# Mrpl44 – Large ribosomal subunit protein mL44 in Mus musculus

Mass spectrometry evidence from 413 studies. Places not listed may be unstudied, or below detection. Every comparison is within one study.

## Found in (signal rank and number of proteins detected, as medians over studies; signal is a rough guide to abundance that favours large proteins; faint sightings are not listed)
cardiomyocytes | #860 of 5500 (3 studies, 860 to 1400)
spinal cord macrophages | #1300 of 8400 (1 study)
KP-1 cells | #900 of 3600 (1 study)
heart left ventricle | #1000 of 4600 (4 studies, 700 to 1800)
MIN6 cells | #1500 of 8300 (1 study)
muscle-tendon junction | #1000 of 3400 (1 study)
RAW264.7 cells (Mus musculus with Streptococcus suis) | #980 of 2800 (1 study)
colon epithelium (Mus musculus with Citrobacter rodentium) | #1600 of 6300 (1 study)
primary neurons | #2100 of 9200 (1 study)
brown adipose tissue | #1500 of 4600 (9 studies, middle half 1500 to 1800)
B16-F10 cells | #2000 of 7400 (1 study)
left atrium | #1700 of 5300 (2 studies, 1200 to 2100)
adipose tissue | #1900 of 6500 (1 study)
heart | #1500 of 4200 (23 studies, middle half 1400 to 1800)
midbrain | #1700 of 5100 (1 study)
right ventricle | #1700 of 4900 (3 studies, 1100 to 2000)
leukemia stem cells | #1900 of 6100 (2 studies, 1100 to 2700)
large intestine | #2100 of 7300 (1 study)
intestinal epithelial cells | #2100 of 7300 (1 study)
proximal colon | #1900 of 5900 (1 study)
right atrium | #1900 of 5500 (2 studies, 1200 to 2500)
left ventricle | #1800 of 4800 (5 studies, 960 to 2000)
skeletal muscle fibers | #1100 of 1800 (1 study)
IMG microglial cells | #2300 of 7700 (2 studies, 2000 to 2600)
KPK cells | #1600 of 3700 (1 study)
hepatocytes | #1800 of 4900 (4 studies, 980 to 2200)
dorsal root ganglion | #2500 of 8800 (2 studies, 2300 to 2800)
MH22a cells | #2100 of 6300 (1 study)
hematopoietic progenitor cells | #2200 of 6600 (1 study)
hepatoma cells | #2500 of 8600 (1 study)
tenocytes | #2200 of 6200 (1 study)
distal colon | #2200 of 6000 (1 study)
glomerulus | #2200 of 6200 (2 studies, 1900 to 2500)
C2C12 myotubes | #2100 of 5300 (2 studies, 1300 to 2900)
heart infarct border zone | #1500 of 2900 (1 study)
intestinal organoids | #2100 of 5300 (2 studies, 2000 to 2300)
Neuro-2a cells | #2400 of 6900 (3 studies, 2300 to 2900)
neuroblastoma tumor | #2700 of 8200 (2 studies, 2100 to 3300)
small intestine | #2300 of 6000 (2 studies, 2100 to 2400)
retinal progenitor cells | #2000 of 4700 (1 study)
neural stem cells | #2400 of 6500 (2 studies, 1900 to 2900)
CGR8 cells | #2300 of 6000 (1 study)
LM3 cells | #2300 of 5800 (1 study)
ileum | #2300 of 6100 (1 study)
gastric epithelial cells | #2000 of 4400 (1 study)
BV-2 cells | #2400 of 6200 (3 studies, 2200 to 3100)
colon epithelial cells | #2100 of 4700 (5 studies, 1300 to 3100)
activated splenocytes | #2100 of 5000 (1 study)
fetal liver HSPCs | #1700 of 3300 (1 study)
AML12 cells | #2300 of 5800 (2 studies, 2200 to 2400)
soleus muscle | #2100 of 4900 (4 studies, 1800 to 2700)
NSC-34 cells | #2400 of 6300 (1 study)
liver-recruited macrophages | #2100 of 4600 (1 study)
nucleus accumbens | #2200 of 5400 (1 study)
kidney tubules | #2400 of 6100 (2 studies, 2100 to 2700)
pluripotent stem cells | #2600 of 7000 (1 study)
morula | #1800 of 3300 (1 study)
N9 microglia | #2500 of 6300 (1 study)
Pfa1 embryonic fibroblasts | #1700 of 2800 (1 study)
colon (Mus musculus with Citrobacter rodentium) | #2200 of 4700 (1 study)
pre-B cells | #1800 of 3100 (1 study)
CD8+ T cells | #2700 of 6800 (10 studies, middle half 2100 to 3200)
activated B cells | #2900 of 7800 (2 studies, 2800 to 2900)
cancer-associated fibroblasts | #2400 of 5500 (1 study)
tibialis anterior muscle | #1800 of 3000 (1 study)
lymph node T cells | #2700 of 7000 (1 study)
kidney | #2500 of 5800 (19 studies, middle half 2000 to 2900)
cortical neurons | #2600 of 6000 (5 studies, 2400 to 5700)
B16 cells | #2500 of 5600 (1 study)
osteoclasts | #1900 of 3400 (1 study)
diaphragm | #2600 of 6100 (1 study)
tendon | #2000 of 3600 (1 study)
blood progenitor cells | #3000 of 8300 (1 study)
C2C12 cells | #2600 of 6100 (2 studies, 2500 to 2700)
cardiac outflow tract | #2600 of 6200 (1 study)
hippocampal neurons | #2900 of 7300 (2 studies, 2400 to 3300)
Y1 cells | #2000 of 3400 (1 study)
fibroblasts | #2700 of 6400 (2 studies, 2600 to 2800)
LLC cells | #2500 of 5500 (1 study)
activated CD4+ T cells | #2300 of 4600 (2 studies, 1800 to 2900)
embryonic fibroblasts | #2800 of 6700 (15 studies, middle half 2600 to 3600)
Hepa 1-6 cells | #2700 of 6100 (2 studies, 2400 to 3100)
microglia | #2900 of 6800 (4 studies, 1600 to 3100)
Hoxb8 progenitor cells | #2400 of 4800 (1 study)
embryonic cerebral cortex | #2700 of 6200 (2 studies, 2200 to 3300)
embryonic stem cells | #2500 of 5000 (23 studies, middle half 2200 to 2800)
Ba/F3 cells | #2600 of 5700 (1 study)
mIMCD-3 cells | #2500 of 5100 (2 studies, 2300 to 2700)
marginal zone B cells | #2500 of 4900 (1 study)
splenic marginal zone B cells | #2500 of 4900 (1 study)
pancreatic cancer organoids | #2600 of 5100 (1 study)
small intestine epithelium | #2300 of 4200 (2 studies, 2100 to 2500)
gonadal adipose tissue | #2900 of 6400 (1 study)
liver | #2600 of 5400 (60 studies, middle half 2200 to 3100)
spermatogonia | #3100 of 7300 (1 study)
pancreatic epithelial cells | #2600 of 5400 (1 study)
jejunum | #3200 of 7600 (2 studies, 2700 to 3700)
CD4+ T cells | #3000 of 6600 (6 studies, 2500 to 4000)
iKras PDAC cells | #2600 of 5100 (1 study)
glomeruli | #3600 of 9700 (1 study)
NIH-3T3 cells | #2800 of 5800 (4 studies, 2400 to 3700)
small cell lung cancer cells | #2800 of 5700 (1 study)
induced regulatory T cells | #2300 of 3800 (1 study)
mixed forebrain culture | #2200 of 3300 (1 study)
MEF cells | #2700 of 5100 (1 study)
bone marrow inflammatory monocytes | #3100 of 6700 (1 study)
GT1-7 cells | #2400 of 4200 (1 study)
naive CD4+ T cells | #2400 of 4200 (2 studies, 2200 to 2600)
cytotoxic T cells | #3100 of 6600 (5 studies, 2600 to 3800)
quadriceps muscle | #2600 of 4700 (2 studies, 2000 to 3200)
primary myoblasts | #2700 of 5000 (2 studies, 1700 to 3700)
kidney medullary cells | #2500 of 4200 (1 study)
cortical cultures | #2500 of 4200 (1 study)
cortical cultures (Mus musculus with Human alphaherpesvirus 1) | #2500 of 4100 (1 study)
forebrain excitatory neurons | #2600 of 4700 (1 study)
somites | #3300 of 7500 (1 study)
cerebral cortex | #3300 of 7100 (4 studies, 3100 to 4900)
AML cells | #2900 of 5600 (1 study)
Th17 cells | #3000 of 6000 (1 study)
embryo head | #3400 of 7400 (1 study)
primary hepatocytes | #2800 of 4900 (2 studies, 2500 to 3100)
RAW264.7 cells | #2900 of 5300 (3 studies, 2700 to 3300)
ovary | #3500 of 7900 (1 study)
immortalized macrophages | #2800 of 4900 (1 study)
testis | #3600 of 8400 (3 studies, 2100 to 4800)
anterior presomitic mesoderm | #3500 of 7500 (1 study)
natural killer cells | #2700 of 4600 (2 studies, 2200 to 3200)
calvarial osteoblasts | #2800 of 4800 (1 study)
colon | #3700 of 8200 (4 studies, 2900 to 4400)
skeletal muscle | #2500 of 3800 (7 studies, 930 to 4200)
posterior presomitic mesoderm | #3500 of 7400 (1 study)
immortalized bone marrow-derived macrophages | #3300 of 6300 (1 study)
T cells | #3400 of 6800 (2 studies, 3100 to 3800)
J774A.1 cells | #3200 of 5900 (1 study)
thymus | #3700 of 7800 (3 studies, 2000 to 4000)
cerebellum | #3500 of 6900 (3 studies, 3300 to 4400)
blastocyst | #2700 of 4200 (1 study)
stomach | #3800 of 7700 (3 studies, 2900 to 4700)
spinal cord stem cell cultures | #3000 of 4900 (1 study)
spleen | #3800 of 7800 (8 studies, middle half 3100 to 4500)
subcutaneous adipose tissue | #4100 of 8700 (1 study)
cecum | #2900 of 4200 (1 study)
B cells | #3600 of 6500 (3 studies, 2300 to 3600)
spleen B cells | #3400 of 5900 (2 studies, 3300 to 3500)
gastruloids | #3100 of 5000 (1 study)
subcutaneous white adipose tissue | #3700 of 7100 (2 studies, 2800 to 4600)
hippocampus | #3600 of 6300 (10 studies, middle half 3000 to 4400)
pericytes | #3200 of 5000 (1 study)
brain endothelial cells | #3400 of 5500 (3 studies, 2700 to 4400)
brain | #3800 of 6900 (16 studies, middle half 3300 to 4100)
visceral adipose tissue | #4200 of 8700 (1 study)
bone marrow | #4000 of 7600 (2 studies, 3000 to 4900)
striatum | #4000 of 7800 (3 studies, 1700 to 4600)
γδT17 cells | #3600 of 6100 (1 study)
round spermatids | #3600 of 6100 (2 studies, 3200 to 4000)
pancreatic islets | #4200 of 8500 (2 studies, 3400 to 5100)
intestine | #4000 of 7600 (3 studies, 2600 to 5100)
embryo | #3400 of 5400 (2 studies, 3300 to 3500)
kidney glomerulus | #4400 of 8800 (1 study)
podocytes | #4000 of 7400 (1 study)
astrocytes | #3900 of 6800 (2 studies, 3200 to 4600)
Th2 cells | #4000 of 7200 (2 studies, 3900 to 4100)
pancreatic cancer cells | #4000 of 7100 (1 study)
MutuDC cells | #3900 of 6400 (1 study)
preosteoclasts | #3600 of 5600 (1 study)
hypothalamus | #4000 of 6700 (4 studies, 3200 to 4100)
head | #3700 of 5800 (1 study)
spermatocytes | #4100 of 7000 (1 study)
thalamus | #4600 of 8800 (1 study)
pancreas | #4300 of 7400 (2 studies, 4200 to 4400)
prefrontal cortex | #3900 of 6200 (3 studies, 2800 to 4400)
macrophages | #3700 of 5500 (2 studies, 3600 to 3700)
bone marrow-derived macrophages | #4000 of 6500 (3 studies, 4000 to 4700)
cortical astrocytes | #4100 of 6500 (1 study)
cultured microglia | #4200 of 7000 (1 study)
peritoneal macrophages | #4200 of 6800 (1 study)
splenic red pulp macrophages | #4100 of 6400 (1 study)
mini-oocytes | #4100 of 6000 (1 study)
muscle stem cells | #4400 of 6900 (1 study)
epididymal white adipose tissue | #4200 of 6200 (3 studies, 1400 to 4400)
cortex | #4400 of 6700 (1 study)
lung | #4500 of 7000 (5 studies, 3600 to 5500)
ML-1 cells | #4600 of 7000 (1 study)
thoracic aorta | #4900 of 7900 (1 study)
gonadal white adipocytes | #5300 of 7600 (1 study)

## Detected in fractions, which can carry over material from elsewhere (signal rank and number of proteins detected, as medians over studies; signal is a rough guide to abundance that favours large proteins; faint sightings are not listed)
neocortex, 80S ribosomes | #320 of 2200 (1 study)
macrophages, ribosomes | #330 of 1400 (1 study)
iKras PDAC cells, RNA-bound proteins (OOPS interface) | #470 of 2200 (1 study)
heart, mitochondria | #360 of 1300 (3 studies, 320 to 790)
brown adipose tissue, mitochondria | #720 of 4300 (1 study)
induced regulatory T cells, cell surface | #540 of 2400 (1 study)
liver, mitochondria | #520 of 2000 (1 study)
neocortex, polysomes | #580 of 2000 (1 study)
hippocampus, synaptosomes | #670 of 2400 (1 study)
mesothelial cells, membranes | #1200 of 6000 (1 study)
brown adipocytes, mitochondria | #900 of 3200 (1 study)
heart left ventricle, soluble fraction | #1000 of 3800 (1 study)
small intestinal epithelial cells, membranes | #1400 of 6400 (1 study)
bone marrow, membranes | #2300 of 8500 (1 study)

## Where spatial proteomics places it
mitochondrion | cortical neurons, liver, E14TG2a cells

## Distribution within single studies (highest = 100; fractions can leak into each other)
right ventricle 100, left ventricle 88, left atrium 61, right atrium 40
kidney 100, thymus 22, lung 18, spleen 18
skeletal muscle 100, muscle-tendon junction 85, tendon 30
BV-2 cells 100, cultured microglia 21, microglia 4
heart 100, kidney 78, large intestine 68, liver 64, down to lung 24
dorsal root ganglion 100, dorsal spinal cord 36, paw skin 24
fractions of 4T1 cells: motile vesicles 100, blebbisomes 68, 2800 g pellet 18, large extracellular vesicles 5, down to small extracellular vesicles 1

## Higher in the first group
LPS + IL-4 stimulation vs naive, in primary B cells from mouse lymph nodes, activated in culture: 8.9× (n=3)
LPS and IL-4 (24 h) vs naive, in CD19+ B cells sorted from lymph nodes of adult C57BL/6 mice: 1.6× (n=3)
anti-CD40 (40 h) vs naive, in B cells purified from lymph nodes of adult C57BL/6 mice: 1.6× (n=3)
anti-CD40 + IL-4 (40 h) vs naive, in B cells purified from lymph nodes of adult C57BL/6 mice: 1.9× (n=3)
anti-IgM (40 h) vs naive, in B cells purified from lymph nodes of adult C57BL/6 mice: 2.4× (n=3)
anti-IgM + anti-CD40 (40 h) vs naive, in B cells purified from lymph nodes of adult C57BL/6 mice: 2.7× (n=3); this study has 2 more such comparisons
voluntary wheel running vs sedentary, female mice at ZT4, in biceps femoris muscle of young mice: 1.7× (n=3)
CD3/CD28 stimulation for 48 h vs not stimulated, Foxk1 knockout, in CD8+ T cells from wild-type mice: 2.3× (n=4)
muscle-specific Taz knockout vs wild type, both on high-fat control diet, in gastrocnemius muscle of adult male mice: 1.6× (n=5)
COX10 knockout vs wild type, in gastrocnemius muscle of adult male mice: 3.5× (n=3)
Mterf4 knockout vs control, in Percoll-purified mitochondria from hearts of mice: 1.6× (n=4)
Lrpprc knockout vs control, in Percoll-purified mitochondria from hearts of mice: 2.5× (n=3)
4 weeks vs 1 week of age, in kidney of C57BL/6J mice: 1.6× (n=10)
SEKI melanoma xenograft cachexia vs tumour-free controls, males, in liver of BALB/c nude mice: 1.5× (n=2)
NPLC0393 vs no NPLC0393, both with CCl4, in liver of male C57BL/6 mice: 1.4× (n=3)
liver-specific Lonp1 knockout vs wild type, in liver of mice: 1.9× (n=3)
24 h 2D culture of primary hepatocytes vs whole liver, in primary hepatocytes isolated from liver of adult male C57BL/6NTac mice and 2D-cultured vs liver of adult male C57BL/6NTac mice: 2.5× (n=8)
cold (5 °C) vs thermoneutral (30 °C), 3 weeks, in subcutaneous white adipose tissue of male C57BL/6J mice: 2.5× (n=5)
5% protein vs 20% protein diet, both high-carbohydrate, wild type, in white adipose tissue of mice: 2.3× (n=4)

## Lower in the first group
Myc knockout vs control, in splenic follicular B cells from mice, sorted and activated in culture with anti-IgM and IL-4 for 24 h: 1.6× (n=3)
rapamycin vs no rapamycin, both with anti-IgM + anti-CD40 + IL-4, in primary B cells from mouse lymph nodes, activated in culture: 1.6× (n=3)
mTOR inhibitor (5 days) vs normal E4.5, in single pre-implantation mouse embryos: 2.3× (n=4)
Compound 27 Elovl1 inhibitor (7 days) vs vehicle, in membrane fraction of bone marrow cells from INR leukemic mice co-cultured with bone marrow endothelial cells: 1.6× (n=3)
cold (6 °C) for 3 days vs thermoneutrality (30 °C), in crude mitochondrial fraction from brown adipose tissue of adult mice: 1.6× (n=3)
cold (6 °C) for 7 days vs thermoneutrality (30 °C), in crude mitochondrial fraction from brown adipose tissue of adult mice: 1.6× (n=3)
high-fat diet vs normal chow diet, in interscapular brown adipose tissue of mice: 1.6× (n=4)
Usp30 knockout vs wild type, IL-2 maintained, in in vitro activated cytotoxic T lymphocytes from mouse, maintained in IL-2: 4.7× (n=4)
Usp30 knockout vs wild type, both restimulated with anti-CD3 for 4.5 h, in in vitro activated cytotoxic T lymphocytes from mouse, maintained in IL-2: 4.6× (n=4)
Usp30 knockout vs wild type, both restimulated with anti-CD3 for 4.5 h plus cycloheximide, in in vitro activated cytotoxic T lymphocytes from mouse, maintained in IL-2: 5.4× (n=4)
1.5 mM IMT (48 h) vs untreated control, in mouse embryonic fibroblasts: 3.1× (n=4)
Ssbp1 knockout vs control, in ultrapure mitochondria isolated from hearts of 17-week-old mice: 2× (n=5)
heterozygous Chchd10 mutant knock-in vs wild type, in heart tissue of mice: 1.3× (n=4)
Polrmt knockout vs control, in Percoll-purified mitochondria from hearts of mice: 4.3× (n=9)
Tfam knockout vs control, in Percoll-purified mitochondria from hearts of mice: 5× (n=2)
Twnk knockout vs control, in Percoll-purified mitochondria from hearts of mice: quantified only in Twnk control (n=3)
day 4 neutrophils vs day 0 progenitors, control cells, in neutrophils differentiated from mouse Hoxb8 cells for 4 days vs mouse Hoxb8 cell-derived progenitors, before differentiation: 1.5× (n=3)
Pam3CSK4 priming then transfected Kdo2-lipid A vs untreated, in immortalized bone-marrow-derived macrophages from mice: 3.5× (n=3)
Pam3CSK4 priming then transfected lipid IVa vs untreated, in immortalized bone-marrow-derived macrophages from mice: quantified only in Untreated (n=3)
IMT vs vehicle, both on a chow diet, in liver tissue of adult male C57BL/6N mice on a chow diet: 4.9× (n=3)
IMT vs vehicle, both on a high-fat diet, in liver tissue of adult male C57BL/6N mice on a high-fat diet: 5.6× (n=3)
IMT vs vehicle, both on a chow diet, in ultrapure mitochondria isolated from liver of adult male C57BL/6N mice on a chow diet: 5.5× (n=3)
IMT vs vehicle, both on a high-fat diet, in ultrapure mitochondria isolated from liver of adult male C57BL/6N mice on a high-fat diet: 5.2× (n=3)
hepatocyte-specific Atg7 knockout vs control, in cytoplasmic fraction of livers from 3-month-old C57BL/6 mice: 1.8×
HCC recurrence vs no recurrence, in distant normal liver tissue of mice with hepatocellular carcinoma: 1.9× (n=7)
IL-4 vs untreated, in cultured primary mouse mast cells: 1.5× (n=4)
IgE and IL-4 vs untreated, in cultured primary mouse mast cells: 2.4× (n=4)
4F mini-oocytes (day 21) vs in vivo fully grown oocytes, in oocyte-like cells (mini-oocytes) induced in culture from mouse embryonic stem cells vs fully grown oocytes collected from ovaries of mice: 1.5× (n=3)
E17 vs E15.5, in polysome fraction from neocortex of CD-1 mice: 1.6× (n=3)
Pkp2 conditional knockout vs control, in right ventricle of mice: 1.4× (n=5)
CAG-TFAM overexpression vs control, in skeletal muscle of C57BL/6N mice: 3.4× (n=4)

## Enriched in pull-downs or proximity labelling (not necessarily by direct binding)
UV cross-linked vs non-cross-linked, wild type, in RNA-bound peptides from brain cells of 12-week-old wild-type and R6/2 Huntington's disease model mice: 18× (n=5)
UV cross-linked vs non-cross-linked, R6/2 model, in RNA-bound peptides from brain cells of 12-week-old wild-type and R6/2 Huntington's disease model mice: 51× (n=5)
Tfam-FLAG vs wild-type anti-FLAG pull-down, high-salt buffer, in anti-FLAG pull-downs from crude mitochondria of colon of 13-week-old mice: quantified only in FLAG high salt (n=4)
C15-TurboID proximity labeling vs 802-TurboID control, in streptavidin pull-downs from mouse cells expressing ectromelia virus C15 protein constructs: quantified only in Turbo-C15 (n=5)
EU-labelled vs no-EU control, 6 h of NANOG degradation, in EU-RNA click-chemistry pull-downs from mouse embryonic stem cells: quantified only in EU 6 h (n=3)
wild-type SFPQ pull-down vs empty vector, in co-immunoprecipitations from mouse N2A cells expressing HA-tagged human SFPQ variants or empty vector: 2.5× (n=4)
wild-type SFPQ pull-down vs empty vector, both under oxidative stress, in co-immunoprecipitations from mouse N2A cells expressing HA-tagged human SFPQ variants or empty vector: 2× (n=4)
anti-α1 IP vs anti-Gria2/3 control IP, in immunoprecipitates from mouse olfactory bulb extract: 2.1× (n=4)

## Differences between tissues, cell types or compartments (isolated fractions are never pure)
MoVes vs small EVs, in extracellular vesicles from mouse 4T1 breast cancer cells: 120× higher (n=3)
MoVes vs large EVs, in extracellular vesicles from mouse 4T1 breast cancer cells: 18× higher (n=3)
dorsal spinal cord vs dorsal root ganglia, in Mus musculus: 2.8× lower (n=6)
kidney vs brain, in Mus musculus: 1.5× higher (n=2)
liver vs brain, in Mus musculus: 1.4× higher (n=2)
lung vs kidney, in Mus musculus: 5.9× lower (n=3)
lung vs liver, ZT7, in Mus musculus nuclear extract: 1.9× lower (n=3)
lung vs liver, ZT10, in Mus musculus nuclear extract: 3× lower (n=3)
right atrium vs right ventricle, in heart tissue of mice: 2.1× lower (n=3)
tendon vs central muscle, in soleus muscle of mice, dissected into parts: 3.2× lower (n=4)
tendon vs muscle-tendon junction, in soleus muscle of mice, dissected into parts: 2.8× lower (n=4)